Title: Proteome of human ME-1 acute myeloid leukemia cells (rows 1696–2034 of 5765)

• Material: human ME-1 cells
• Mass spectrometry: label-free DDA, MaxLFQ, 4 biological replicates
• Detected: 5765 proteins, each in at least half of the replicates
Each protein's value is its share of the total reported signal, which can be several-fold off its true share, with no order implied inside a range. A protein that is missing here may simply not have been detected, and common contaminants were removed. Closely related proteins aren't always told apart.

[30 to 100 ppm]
• AARS2 Alanine--tRNA ligase, mitochondrial
• AATF Protein AATF
• ABI1 Abl interactor 1
• ACTR1A Alpha-centractin
• ACY1 Aminoacylase-1
• ADAM10 Disintegrin and metalloproteinase domain-containing protein 10
• ADPGK ADP-dependent glucokinase
• AGO2 Protein argonaute-2
• AHCYL1 S-adenosylhomocysteine hydrolase-like protein 1
• ALDH1B1 Aldehyde dehydrogenase X, mitochondrial
• ALDH4A1 Delta-1-pyrroline-5-carboxylate dehydrogenase, mitochondrial
• ALDOC Fructose-bisphosphate aldolase C
• AP1G1 AP-1 complex subunit gamma-1
• APP Amyloid-beta precursor protein
• ARGLU1 Arginine and glutamate-rich protein 1
• ARHGAP15 Rho GTPase-activating protein 15
• ARID2 AT-rich interactive domain-containing protein 2
• ARMC10 Armadillo repeat-containing protein 10
• ASMTL Probable bifunctional dTTP/UTP pyrophosphatase/methyltransferase protein
• ATAD2 ATPase family AAA domain-containing protein 2
• ATOX1 Copper transport protein ATOX1
• ATP1A3 Sodium/potassium-transporting ATPase subunit alpha-3
• ATP2B4 Plasma membrane calcium-transporting ATPase 4
• ATP6V0A2 V-type proton ATPase 116 kDa subunit a 2
• ATP6V1G1 V-type proton ATPase subunit G 1
• ATP6V1H V-type proton ATPase subunit H
• AUP1 Lipid droplet-regulating VLDL assembly factor AUP1
• BIN2 Bridging integrator 2
• BMS1 Ribosome biogenesis protein BMS1 homolog
• BPNT1 3'(2'),5'-bisphosphate nucleotidase 1
• BYSL Bystin
• CA8 Carbonic anhydrase-related protein
• CASP3 Caspase-3
• CBL E3 ubiquitin-protein ligase CBL
• CCDC124 Coiled-coil domain-containing protein 124
• CCDC6 Coiled-coil domain-containing protein 6
• CD109 CD109 antigen
• CD99 CD99 antigen
• CDC73 Parafibromin
• CDK12 Cyclin-dependent kinase 12
• CDK5RAP3 CDK5 regulatory subunit-associated protein 3
• CDKN2AIP CDKN2A-interacting protein
• CERS2 Ceramide synthase 2
• CFP Properdin
• CHCHD2/CHCHD2P9 Coiled-coil-helix-coiled-coil-helix domain-containing protein 2
• CLEC11A C-type lectin domain family 11 member A
• CMSS1 Protein CMSS1
• COPS3 COP9 signalosome complex subunit 3
• COX7A2 Cytochrome c oxidase subunit 7A2, mitochondrial
• COX7C Cytochrome c oxidase subunit 7C, mitochondrial
• CPOX Oxygen-dependent coproporphyrinogen-III oxidase, mitochondrial
• CPSF3 Cleavage and polyadenylation specificity factor subunit 3
• CRNKL1 Crooked neck-like protein 1
• CSNK2A2 Casein kinase II subunit alpha'
• CSNK2B Casein kinase II subunit beta
• CSTF1 Cleavage stimulation factor subunit 1
• CSTF2T Cleavage stimulation factor subunit 2 tau variant
• CSTF3 Cleavage stimulation factor subunit 3
• CTBP2 C-terminal-binding protein 2
• CTNND1 Catenin delta-1
• CTSW Cathepsin W
• CTSZ Cathepsin Z
• CUL2 Cullin-2
• CUL4B Cullin-4B
• CWC27 Spliceosome-associated protein CWC27 homolog
• CZIB CXXC motif containing zinc binding protein
• DAP Death-associated protein 1
• DAP3 Small ribosomal subunit protein mS29
• DDX19A ATP-dependent RNA helicase DDX19A
• DDX56 Probable ATP-dependent RNA helicase DDX56
• DEF6 Differentially expressed in FDCP 6 homolog
• DENR Density-regulated protein
• DHX16 Pre-mRNA-splicing factor ATP-dependent RNA helicase DHX16
• DIDO1 Death-inducer obliterator 1
• DNAJC11 DnaJ homolog subfamily C member 11
• DNAJC2 DnaJ homolog subfamily C member 2
• DNAJC9 DnaJ homolog subfamily C member 9
• DNPEP Aspartyl aminopeptidase
• DNTTIP2 Deoxynucleotidyltransferase terminal-interacting protein 2
• DPF2 Zinc finger protein ubi-d4
• DR1 Protein Dr1
• DRAP1 Dr1-associated corepressor
• DUS3L tRNA-dihydrouridine(47) synthase [NAD(P)(+)]-like
• EBP 3-beta-hydroxysteroid-Delta(8),Delta(7)-isomerase
• ECHDC1 Ethylmalonyl-CoA decarboxylase
• EIF2B1 Translation initiation factor eIF2B subunit alpha
• EIF2B2 Translation initiation factor eIF2B subunit beta
• EIF2B3 Translation initiation factor eIF2B subunit gamma
• ELAC2 Zinc phosphodiesterase ELAC protein 2
• EMG1 Ribosomal RNA small subunit methyltransferase NEP1
• EML3 Echinoderm microtubule-associated protein-like 3
• ERG Transcriptional regulator ERG
• ESF1 ESF1 homolog
• EXOC2 Exocyst complex component 2
• EXOC5 Exocyst complex component 5
• FAF1 FAS-associated factor 1
• FAM120A Constitutive coactivator of PPAR-gamma-like protein 1
• FAM136A Protein FAM136A
• FHOD1 FH1/FH2 domain-containing protein 1
• FIP1L1 Pre-mRNA 3'-end-processing factor FIP1
• FIS1 Mitochondrial fission 1 protein
• FNTA Protein farnesyltransferase/geranylgeranyltransferase type-1 subunit alpha
• GAK Cyclin-G-associated kinase
• GALNT2 Polypeptide N-acetylgalactosaminyltransferase 2
• GALNT7 N-acetylgalactosaminyltransferase 7
• GBF1 Golgi-specific brefeldin A-resistance guanine nucleotide exchange factor 1
• GCA Grancalcin
• GEMIN4 Gem-associated protein 4
• GLB1 Beta-galactosidase
• GNA13 Guanine nucleotide-binding protein subunit alpha-13
• GNB4 Guanine nucleotide-binding protein subunit beta-4
• GNPDA1 Glucosamine-6-phosphate deaminase 1
• GOLIM4 Golgi integral membrane protein 4
• GOT1 Aspartate aminotransferase, cytoplasmic
• GPD2 Glycerol-3-phosphate dehydrogenase, mitochondrial
• GPSM1 G-protein-signaling modulator 1
• GPX4 Phospholipid hydroperoxide glutathione peroxidase GPX4
• GRSF1 G-rich sequence factor 1
• GSDMD Gasdermin-D
• GTF2E2 Transcription initiation factor IIE subunit beta
• GTSF1 Gametocyte-specific factor 1
• H1-3 Histone H1.3
• HBS1L HBS1-like protein
• HDAC2 Histone deacetylase 2
• HGS Hepatocyte growth factor-regulated tyrosine kinase substrate
• HINT2 Adenosine 5'-monophosphoramidase HINT2
• HMGCS1 Hydroxymethylglutaryl-CoA synthase, cytoplasmic
• HNRNPH2 Heterogeneous nuclear ribonucleoprotein H2
• HSPA14 Heat shock 70 kDa protein 14
• HYPK Huntingtin-interacting protein K
• IGF2BP3 Insulin-like growth factor 2 mRNA-binding protein 3
• IKZF1 DNA-binding protein Ikaros
• IL18 Interleukin-18
• ILVBL 2-hydroxyacyl-CoA lyase 2
• INPPL1 Phosphatidylinositol 3,4,5-trisphosphate 5-phosphatase 2
• INTS13 Integrator complex subunit 13
• INTS3 Integrator complex subunit 3
• IRF2BP1 Interferon regulatory factor 2-binding protein 1
• ISG20L2 Interferon-stimulated 20 kDa exonuclease-like 2
• ITGA2B Integrin alpha-IIb
• ITGA4 Integrin alpha-4
• JPT2 Jupiter microtubule associated homolog 2
• KDM3B Lysine-specific demethylase 3B
• KMT2C Histone-lysine N-methyltransferase 2C
• LARP4B La-related protein 4B
• LARP7 La-related protein 7
• LGALS1 Galectin-1
• LIG1 DNA ligase 1
• LRPAP1 Alpha-2-macroglobulin receptor-associated protein
• LSM14A Protein LSM14 homolog A
• LSM2 U6 snRNA-associated Sm-like protein LSm2
• LSM4 U6 snRNA-associated Sm-like protein LSm4
• MAD2L1 Mitotic spindle assembly checkpoint protein MAD2A
• MAGT1 Dolichyl-diphosphooligosaccharide--protein glycosyltransferase subunit MAGT1
• MAP2K2 Dual specificity mitogen-activated protein kinase kinase 2
• MAPKAPK2 MAP kinase-activated protein kinase 2
• MAPKAPK3 MAP kinase-activated protein kinase 3
• MAPRE2 Microtubule-associated protein RP/EB family member 2
• MAVS Mitochondrial antiviral-signaling protein
• MCFD2 Multiple coagulation factor deficiency protein 2
• MCMBP Mini-chromosome maintenance complex-binding protein
• MCTS1 Malignant T-cell-amplified sequence 1
• ME3 NADP-dependent malic enzyme, mitochondrial
• METAP2 Methionine aminopeptidase 2
• MGST2 Microsomal glutathione S-transferase 2
• MIA2 Melanoma inhibitory activity protein 2
• MOB1A MOB kinase activator 1A
• MPHOSPH10 U3 small nucleolar ribonucleoprotein protein MPP10
• MPI Mannose-6-phosphate isomerase
• MRPL11 Large ribosomal subunit protein uL11m
• MRPL15 Large ribosomal subunit protein uL15m
• MRPL39 Large ribosomal subunit protein mL39
• MRPL44 Large ribosomal subunit protein mL44
• MRPS16 Small ribosomal subunit protein bS16m
• MRPS2 Small ribosomal subunit protein uS2m
• MRPS23 Small ribosomal subunit protein mS23
• MRPS25 Small ribosomal subunit protein mS25
• MRPS31 Small ribosomal subunit protein mS31
• MRPS34 Small ribosomal subunit protein mS34
• MTA1 Metastasis-associated protein MTA1
• NBAS NBAS subunit of NRZ tethering complex
• NBN Nibrin
• NDE1 Nuclear distribution protein nudE homolog 1
• NDUFA10 NADH dehydrogenase [ubiquinone] 1 alpha subcomplex subunit 10, mitochondrial
• NDUFA8 NADH dehydrogenase [ubiquinone] 1 alpha subcomplex subunit 8
• NDUFA9 NADH dehydrogenase [ubiquinone] 1 alpha subcomplex subunit 9, mitochondrial
• NDUFAB1 Acyl carrier protein, mitochondrial
• NDUFS7 NADH dehydrogenase [ubiquinone] iron-sulfur protein 7, mitochondrial
• NDUFV1 NADH dehydrogenase [ubiquinone] flavoprotein 1, mitochondrial
• NDUFV3 NADH dehydrogenase [ubiquinone] flavoprotein 3, mitochondrial
• NIBAN1 Protein Niban 1
• NIFK MKI67 FHA domain-interacting nucleolar phosphoprotein
• NIPBL Nipped-B-like protein
• NMD3 60S ribosomal export protein NMD3
• NOL10 Nucleolar protein 10
• NPLOC4 Nuclear protein localization protein 4 homolog
• NSDHL Sterol-4-alpha-carboxylate 3-dehydrogenase, decarboxylating
• NTPCR Cancer-related nucleoside-triphosphatase
• NUP62 Nuclear pore glycoprotein p62
• NXF1 Nuclear RNA export factor 1
• OSBPL8 Oxysterol-binding protein-related protein 8
• OSTC Oligosaccharyltransferase complex subunit OSTC
• OTUD6B Deubiquitinase OTUD6B
• OXA1L Mitochondrial inner membrane protein OXA1L
• PAFAH1B1 Platelet-activating factor acetylhydrolase IB subunit beta
• PAPOLA Poly(A) polymerase alpha
• PCCA Propionyl-CoA carboxylase alpha chain, mitochondrial
• PCCB Propionyl-CoA carboxylase beta chain, mitochondrial
• PCYT1A Choline-phosphate cytidylyltransferase A
• PCYT2 Ethanolamine-phosphate cytidylyltransferase
• PDXDC1 Pyridoxal-dependent decarboxylase domain-containing protein 1
• PIGT GPI-anchor transamidase component PIGT
• PIK3R4 Phosphoinositide 3-kinase regulatory subunit 4
• PLXNB2 Plexin-B2
• POFUT1 GDP-fucose protein O-fucosyltransferase 1
• POLR1B DNA-directed RNA polymerase I subunit RPA2
• POLR1C DNA-directed RNA polymerases I and III subunit RPAC1
• POLR2E DNA-directed RNA polymerases I, II, and III subunit RPABC1
• POLR2H DNA-directed RNA polymerases I, II, and III subunit RPABC3
• POLRMT DNA-directed RNA polymerase, mitochondrial
• POR NADPH--cytochrome P450 reductase
• PPM1F Protein phosphatase 1F
• PPME1 Protein phosphatase methylesterase 1
• PPP1CB Serine/threonine-protein phosphatase PP1-beta catalytic subunit
• PPP1R18 Phostensin
• PPP1R9B Neurabin-2
• PPP2R5D Serine/threonine-protein phosphatase 2A 56 kDa regulatory subunit delta isoform
• PRKAR1A cAMP-dependent protein kinase type I-alpha regulatory subunit
• PRKCD Protein kinase C delta type
• PRPF3 U4/U6 small nuclear ribonucleoprotein Prp3
• PRRC1 Protein PRRC1
• PRRC2A Protein PRRC2A
• PSMD9 26S proteasome non-ATPase regulatory subunit 9
• QDPR Dihydropteridine reductase
• RAB21 Ras-related protein Rab-21
• RAB35 Ras-related protein Rab-35
• RAC1 Ras-related C3 botulinum toxin substrate 1
• RASGRP2 RAS guanyl-releasing protein 2
• RB1 Retinoblastoma-associated protein
• RBM15 RNA-binding protein 15
• RBM26 RNA-binding protein 26
• RECQL5 ATP-dependent DNA helicase Q5
• REEP5 Receptor expression-enhancing protein 5
• RELA RELA protein
• REPS1 RalBP1-associated Eps domain-containing protein 1
• RFC1 Replication factor C subunit 1
• RFC2 Replication factor C subunit 2
• RFC3 Replication factor C subunit 3
• RFC4 Replication factor C subunit 4
• RFC5 Replication factor C subunit 5
• RFTN1 Raftlin
• RNASET2 Ribonuclease T2
• RNF114 E3 ubiquitin-protein ligase RNF114
• RNF214 RING finger protein 214
• RNF40 E3 ubiquitin-protein ligase BRE1B
• RNPEP Aminopeptidase B
• RPF2 Ribosome production factor 2 homolog
• RPIA Ribose-5-phosphate isomerase
• RPL7L1 Ribosomal protein uL30-like
• RPRD1A Regulation of nuclear pre-mRNA domain-containing protein 1A
• RPS27L Ribosomal protein eS27-like
• RPS4Y1 Small ribosomal subunit protein eS4, Y isoform 1
• RPS6KA3 Ribosomal protein S6 kinase alpha-3
• RRP9 U3 small nucleolar RNA-interacting protein 2
• RRS1 Ribosome biogenesis regulatory protein homolog
• RSF1 Remodeling and spacing factor 1
• RTF1 RNA polymerase-associated protein RTF1 homolog
• SCAF8 SR-related and CTD-associated factor 8
• SCAMP2 Secretory carrier-associated membrane protein 2
• SCARB1 Scavenger receptor class B member 1
• SCFD1 Sec1 family domain-containing protein 1
• SDAD1 Protein SDA1 homolog
• SDHB Succinate dehydrogenase [ubiquinone] iron-sulfur subunit, mitochondrial
• SEC11A Signal peptidase complex catalytic subunit SEC11A
• SEL1L Protein sel-1 homolog 1
• SERPINB9 Serpin B9
• SFXN3 Sideroflexin-3
• SH3BP1 SH3 domain-binding protein 1
• SIPA1 Signal-induced proliferation-associated protein 1
• SKIC2 Superkiller complex protein 2
• SLC25A19 Mitochondrial thiamine pyrophosphate carrier
• SMARCA2 SWI/SNF-related matrix-associated actin-dependent regulator of chromatin subfamily A member 2
• SNX6 Sorting nexin-6
• SPAG9 C-Jun-amino-terminal kinase-interacting protein 4
• SPART Spartin
• SPCS2 Signal peptidase complex subunit 2
• SPG7 Mitochondrial inner membrane m-AAA protease component paraplegin
• SPTLC1 Serine palmitoyltransferase 1
• SQOR Sulfide:quinone oxidoreductase, mitochondrial
• SRPK1 SRSF protein kinase 1
• STAU1 Double-stranded RNA-binding protein Staufen homolog 1
• STK10 Serine/threonine-protein kinase 10
• STRN Striatin
• STX4 Syntaxin-4
• STXBP2 Syntaxin-binding protein 2
• STXBP3 Syntaxin-binding protein 3
• SUMO3 Small ubiquitin-related modifier 3
• SYNGR2 Synaptogyrin-2
• TACC3 Transforming acidic coiled-coil-containing protein 3
• TAP2 Antigen peptide transporter 2
• TATDN1 Deoxyribonuclease TATDN1
• TBL2 Transducin beta-like protein 2
• TBXAS1 Thromboxane-A synthase
• THEM6 Protein THEM6
• THOC1 THO complex subunit 1
• TIA1 Cytotoxic granule associated RNA binding protein TIA1
• TIMM9 Mitochondrial import inner membrane translocase subunit Tim9
• TLN2 Talin-2
• TM9SF3 Transmembrane 9 superfamily member 3
• TMED7/TICAM2 Transmembrane emp24 domain-containing protein 7
• TOMM34 Mitochondrial import receptor subunit TOM34
• TOMM5 Mitochondrial import receptor subunit TOM5 homolog
• TP53BP1 TP53-binding protein 1
• TPX2 Targeting protein for Xklp2
• TRIP13 Pachytene checkpoint protein 2 homolog
• TRIR Telomerase RNA component interacting RNase
• TRMT1 tRNA (guanine(26)-N(2))-dimethyltransferase
• TRMT1L tRNA (guanine(27)-N(2))-dimethyltransferase
• TRMT6 tRNA (adenine(58)-N(1))-methyltransferase non-catalytic subunit TRM6
• TTC1 Tetratricopeptide repeat protein 1
• TUBGCP3 Gamma-tubulin complex component 3
• TYMS Thymidylate synthase
• UBA5 Ubiquitin-like modifier-activating enzyme 5
• UPF2 Regulator of nonsense transcripts 2
• UTP4 U3 small nucleolar RNA-associated protein 4 homolog
• VNN1 Pantetheinase
• VPS11 Vacuolar protein sorting-associated protein 11 homolog
• VPS25 Vacuolar protein-sorting-associated protein 25
• VPS26A Vacuolar protein sorting-associated protein 26A
• VPS52 Vacuolar protein sorting-associated protein 52 homolog
• WAPL Wings apart-like protein homolog
• WASHC2A WASH complex subunit 2A
• WASHC5 WASH complex subunit 5
• WDFY4 WD repeat- and FYVE domain-containing protein 4
• WDR18 WD repeat-containing protein 18
• WDR77 Methylosome protein WDR77
• ZMYM3 Zinc finger MYM-type protein 3
• ZNF638 Zinc finger protein 638
• ZRANB2 Zinc finger Ran-binding domain-containing protein 2